**Keratin and keratin-associated proteins in goat hair shafts**

Goat hair shafts were cleaned with organic solvent and detergent, solubilised by bead milling with a reducing agent, alkylated and digested with trypsin. Peptides were identified against a curated database containing only keratins and keratin-associated proteins (KAPs) from a range of mammals. Older wool nomenclature persists in goat annotations: 'microfibrillar components' are hair keratins and 'high-sulfur matrix proteins' are KAPs.

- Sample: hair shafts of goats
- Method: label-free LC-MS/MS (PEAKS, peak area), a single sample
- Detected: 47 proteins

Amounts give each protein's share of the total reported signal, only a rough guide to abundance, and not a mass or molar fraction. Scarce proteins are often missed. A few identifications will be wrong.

1. XP_017903215.1, keratin, type II cuticular Hb1  16%
2. XP_005693870.2, keratin, type I microfibrillar, 47.6 kDa-like  12%
3. XP_005679994.2, keratin, type II microfibrillar, component 5  6.5%
4. NP_001272699.1, keratin associated protein 13.1  5.8%
5. XP_017920582.1, keratin, high-sulfur matrix protein, IIIA3-like  4.1%
6. XP_005674760.2, keratin-associated protein 13-1  2.9%
7. XP_005674759.2, keratin-associated protein 13-1  1.5%
8. XP_017920580.1, keratin, high-sulfur matrix protein, IIIA3-like  0.77%
9. XP_017920568.1, keratin, high-sulfur matrix protein, B2D-like  0.49%
10. XP_017920578.1, keratin, high-sulfur matrix protein, B2C  0.49%
11. XP_017920576.1, keratin, high-sulfur matrix protein, B2D-like  0.49%
12. XP_005674764.1, keratin-associated protein 24-1  0.42%
13. XP_017903214.1, keratin, type II cuticular Hb4  0.39%
14. XP_017920581.1, keratin, high-sulfur matrix protein, IIIA3-like  0.26%
15. KRTAP11-1, Keratin-associated protein 11-1  0.18%
16. KRTAP3-1, Keratin-associated protein 3-1  0.15%
17. XP_005693868.2, keratin, type I cuticular Ha2  0.13%
18. NP_001272646.1, hair acidic keratin 1  0.12%
19. XP_005679992.2, keratin, type II cuticular Hb2  0.082%
20. XP_017920548.1, keratin, type I microfibrillar, 47.6 kDa  0.044%
21. XP_017903218.1, keratin, type II cytoskeletal 80 isoform X2  0.039%
22. XP_005693853.2, keratin, high sulfur matrix protein, IIIB3  0.036%
23. XP_005693875.3, keratin, type I cytoskeletal 14  0.036%
24. KRTAP15-1, Keratin-associated protein 15-1  0.034%
25. XP_005693852.2, keratin, type I cytoskeletal 40  0.032%
26. XP_017920547.1, keratin, type I microfibrillar 48 kDa, component 8C-1  0.027%
27. XP_017903213.1, keratin, type II cytoskeletal 5-like  0.017%
28. XP_005693867.3, keratin, type I cuticular Ha5  0.012%
29. XP_005679998.1, keratin, type II cuticular Hb1  0.012%
30. XP_017903217.1, keratin, type II cuticular Hb1-like  0.011%
31. XP_013822360.2, keratin-associated protein 12-2  0.0084%
32. XP_005674761.3, keratin-associated protein 13-1-like  0.0077%
33. XP_013827533.2, keratin, type I cuticular Ha6  0.0072%
34. XP_017903210.1, keratin, type II cytoskeletal 6A-like  0.0064%
35. XP_017920564.1, keratin-associated protein 4-9-like  0.0057%
36. XP_005693844.2, keratin, type I cytoskeletal 24  0.0055%
37. XP_005679997.1, keratin, type II cuticular Hb5  0.0045%
38. XP_013827520.2, keratin, type I cytoskeletal 39 isoform X1  0.0041%
39. XP_005693869.2, keratin, type I cuticular Ha8  0.0036%
40. XP_017903207.1, LOW QUALITY PROTEIN: keratin, type II cytoskeletal 5  0.0035%
41. XP_017920567.1, keratin-associated protein 4-8-like  0.0027%
42. XP_017920563.1, keratin-associated protein 4-9-like  0.0026%
43. XP_017920553.1, keratin-associated protein 9-2-like  0.0026%
44. XP_017920551.1, keratin-associated protein 9-2-like  0.0026%
45. XP_017920559.1, keratin-associated protein 4-11-like  0.0025%
46. XP_017920541.1, keratin, type I cytoskeletal 15 isoform X1  0.00031%
47. XP_017920543.1, keratin, type I cytoskeletal 15 isoform X3  0.00031%

The type II hair keratin Hb1 leads, followed by a type I microfibrillar keratin and type II microfibrillar component 5, the main filament-forming keratins of the fibre. KAP13-1 and high-sulfur IIIA3-like matrix proteins are the most prominent associated proteins. Epidermal keratins appear only at trace levels, and non-keratin proteins were not searched.